CSM1 Monopolin complex subunit CSM1 in Saccharomyces cerevisiae

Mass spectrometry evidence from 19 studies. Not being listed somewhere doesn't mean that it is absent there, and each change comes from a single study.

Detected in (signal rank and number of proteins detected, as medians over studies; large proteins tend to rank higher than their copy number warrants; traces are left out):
cultured cells [no. 1900 of 3700 (15 studies, middle half 1400 to 2400)]

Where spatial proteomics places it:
nucleus [yeast cells]

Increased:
BY4741 yeast cells; NatB catalytic subunit (naa20) knockout vs wild type, both in synthetic complete medium at 30 °C: 1.8x (n=4)
whole-cell homogenate of Saccharomyces cerevisiae (strain SSY122) cells grown in SCD medium; 2 ug/ml tunicamycin (3 h) vs untreated: 1.9x (n=3)

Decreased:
chromatin fraction of alpha-factor G1-arrested Saccharomyces cerevisiae cells; Zeocin vs untreated, in wild-type cells: 1.9x (n=3)
clarified lysate of Saccharomyces cerevisiae BY4742 cells from log-phase culture; desiccated and rehydrated soluble fraction vs total lysate: 2.2x (n=3)

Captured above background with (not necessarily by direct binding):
pull-downs with peptide-coupled SulfoLink beads from cytosolic fractions of Saccharomyces cerevisiae grown on glycerol medium; Tom6 wild-type trap-peptide pull-down vs cysteine-blocked control beads: quantified only in Tom6 wt peptide (n=3)
pull-downs with peptide-coupled SulfoLink beads from cytosolic fractions of Saccharomyces cerevisiae grown on glycerol medium; Tom6 Pfa trap-peptide pull-down vs cysteine-blocked control beads: quantified only in Tom6 Pfa peptide (n=3)